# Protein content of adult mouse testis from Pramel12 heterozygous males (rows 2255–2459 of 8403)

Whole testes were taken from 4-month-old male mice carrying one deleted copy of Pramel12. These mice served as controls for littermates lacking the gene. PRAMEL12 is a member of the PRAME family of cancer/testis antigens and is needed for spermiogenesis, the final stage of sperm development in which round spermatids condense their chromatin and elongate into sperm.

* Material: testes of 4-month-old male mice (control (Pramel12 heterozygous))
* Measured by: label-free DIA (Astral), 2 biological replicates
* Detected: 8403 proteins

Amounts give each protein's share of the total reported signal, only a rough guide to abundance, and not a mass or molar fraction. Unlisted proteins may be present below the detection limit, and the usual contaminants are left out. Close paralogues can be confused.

2255. Snx5: 82 ppm
2256. Casc3: 82 ppm
2257. Timm50: 82 ppm
2258. Carmil1: 82 ppm
2259. Rabepk: 82 ppm
2260. Scfd1: 82 ppm
2261. Mipep: 82 ppm
2262. Tra2a: 82 ppm
2263. Bbs4: 81 ppm
2264. Ythdc2: 81 ppm
2265. Ift172: 81 ppm
2266. Col14a1: 81 ppm
2267. Tmx2: 81 ppm
2268. Plin3: 81 ppm
2269. Anp32e: 81 ppm
2270. Jam3: 81 ppm
2271. Cog6: 81 ppm
2272. Gcsh: 81 ppm
2273. Jagn1: 81 ppm
2274. Oxsm: 81 ppm
2275. Aaas: 81 ppm
2276. Wdr26: 81 ppm
2277. Vbp1: 81 ppm
2278. Numa1: 81 ppm
2279. Dpm1: 81 ppm
2280. Nudt9: 81 ppm
2281. Fam177a1: 81 ppm
2282. Dynlrb2: 81 ppm
2283. Ehbp1: 81 ppm
2284. Dnajc15: 81 ppm
2285. Tbc1d17: 81 ppm
2286. Pigs: 81 ppm
2287. Mtrex: 81 ppm
2288. Urod: 81 ppm
2289. Cdc5l: 81 ppm
2290. Atp6v1d: 81 ppm
2291. Zranb2: 81 ppm
2292. Idh3g: 80 ppm
2293. Usp26: 80 ppm
2294. Spam1: 80 ppm
2295. Insl3: 80 ppm
2296. Tcn2: 80 ppm
2297. Polr2c: 80 ppm
2298. Nmd3: 80 ppm
2299. Cyfip1: 80 ppm
2300. Cgn: 80 ppm
2301. Pef1: 80 ppm
2302. Necap2: 80 ppm
2303. Me2: 80 ppm
2304. Ostc: 80 ppm
2305. Erlec1: 80 ppm
2306. Snx9: 80 ppm
2307. Nid1: 80 ppm
2308. Guk1: 80 ppm
2309. Tdrp: 80 ppm
2310. Ostf1: 80 ppm
2311. Scrib: 80 ppm
2312. Sf3a2: 79 ppm
2313. Dis3l2: 79 ppm
2314. Ulk4: 79 ppm
2315. Sacm1l: 79 ppm
2316. Sdf4: 79 ppm
2317. Cfap119: 79 ppm
2318. Cdkn2aip: 79 ppm
2319. Plbd1: 79 ppm
2320. Rab8b: 79 ppm
2321. Mad2l1: 79 ppm
2322. Srp54: 79 ppm
2323. Cog5: 79 ppm
2324. Ccdc40: 79 ppm
2325. Chmp3: 79 ppm
2326. Cpsf4: 79 ppm
2327. Nit1: 79 ppm
2328. Marcks: 79 ppm
2329. Acss2: 79 ppm
2330. Xrcc6: 79 ppm
2331. Bag1: 78 ppm
2332. Eif1ax: 78 ppm
2333. Iqgap1: 78 ppm
2334. Fen1: 78 ppm
2335. Clpp: 78 ppm
2336. Wipi2: 78 ppm
2337. Rap1a: 78 ppm
2338. Mphosph8: 78 ppm
2339. Vtn: 78 ppm
2340. Vkorc1l1: 78 ppm
2341. Ift57: 78 ppm
2342. Ift43: 78 ppm
2343. Nif3l1: 78 ppm
2344. Nup214: 78 ppm
2345. Ncapd2: 78 ppm
2346. Gapvd1: 78 ppm
2347. Reep6: 78 ppm
2348. Asf1a: 78 ppm
2349. Zan: 78 ppm
2350. Mix23: 78 ppm
2351. Emc1: 78 ppm
2352. Dcaf8: 77 ppm
2353. Ergic1: 77 ppm
2354. Stx17: 77 ppm
2355. Arhgef7: 77 ppm
2356. Atg3: 77 ppm
2357. Lcn2: 77 ppm
2358. Nherf1: 77 ppm
2359. Ccdc124: 77 ppm
2360. Cul1: 77 ppm
2361. Rnmt: 77 ppm
2362. Med17: 77 ppm
2363. Ube2v1: 77 ppm
2364. Dnajc9: 77 ppm
2365. Rab3gap2: 77 ppm
2366. Wdr33: 77 ppm
2367. Aoc3: 77 ppm
2368. Flad1: 77 ppm
2369. Ptrh2: 77 ppm
2370. Tesmin: 77 ppm
2371. Dnaaf2: 77 ppm
2372. Acss1: 77 ppm
2373. Metap1: 77 ppm
2374. Pfdn5: 77 ppm
2375. Skic8: 77 ppm
2376. Bin2: 77 ppm
2377. Selenot: 77 ppm
2378. Actl9: 77 ppm
2379. Cpsf2: 77 ppm
2380. Nptn: 77 ppm
2381. Armc3: 77 ppm
2382. Ap4m1: 76 ppm
2383. Mtr: 76 ppm
2384. Fdx1: 76 ppm
2385. Edrf1: 76 ppm
2386. Serpinb1a: 76 ppm
2387. Galnt3: 76 ppm
2388. Coq9: 76 ppm
2389. Slc25a45: 76 ppm
2390. Camk2g: 76 ppm
2391. Nudt2: 76 ppm
2392. Nudt4: 76 ppm
2393. Hmgcs1: 76 ppm
2394. Selenos: 76 ppm
2395. Hat1: 76 ppm
2396. Mcm7: 76 ppm
2397. Golga5: 76 ppm
2398. Ubl5: 76 ppm
2399. Mthfd1l: 76 ppm
2400. Rfc2: 76 ppm
2401. Abracl: 76 ppm
2402. Katnb1: 76 ppm
2403. Rpap3: 76 ppm
2404. Ptms: 75 ppm
2405. Tmem114: 75 ppm
2406. Thumpd3: 75 ppm
2407. Gdi1: 75 ppm
2408. Cobll1: 75 ppm
2409. Srpk2: 75 ppm
2410. Scrn1: 75 ppm
2411. Rbm17: 75 ppm
2412. Preb: 75 ppm
2413. Extl2: 75 ppm
2414. Hnrnph2: 75 ppm
2415. Fam169a: 75 ppm
2416. Capns1: 75 ppm
2417. Lhpp: 75 ppm
2418. Arl8a: 75 ppm
2419. Oplah: 75 ppm
2420. Ift74: 75 ppm
2421. Slirp: 75 ppm
2422. Fam78a: 75 ppm
2423. Ccdc91: 75 ppm
2424. Dtd2: 75 ppm
2425. Spatc1l: 75 ppm
2426. Mpdu1: 75 ppm
2427. Rela: 75 ppm
2428. Timm8a2: 75 ppm
2429. Agt: 75 ppm
2430. Fam24a: 75 ppm
2431. Exoc7: 75 ppm
2432. Tpd52l2: 75 ppm
2433. Spag16: 74 ppm
2434. Rtf1: 74 ppm
2435. CL060_MOUSE: 74 ppm
2436. Pex11b: 74 ppm
2437. Dhx30: 74 ppm
2438. Asz1: 74 ppm
2439. Bag2: 74 ppm
2440. Pdpk1: 74 ppm
2441. Pofut2: 74 ppm
2442. Ift52: 74 ppm
2443. Cstf2: 74 ppm
2444. Taf1: 74 ppm
2445. Ap1s1: 74 ppm
2446. Prpf40a: 74 ppm
2447. Msh6: 74 ppm
2448. Srp68: 74 ppm
2449. Polr2a: 74 ppm
2450. CA052_MOUSE: 74 ppm
2451. Sqor: 74 ppm
2452. Tmem263: 73 ppm
2453. Mat2b: 73 ppm
2454. Isoc1: 73 ppm
2455. Rbm22: 73 ppm
2456. Chmp4b: 73 ppm
2457. Fkbp5: 73 ppm
2458. Zcchc8: 73 ppm
2459. Spag4: 73 ppm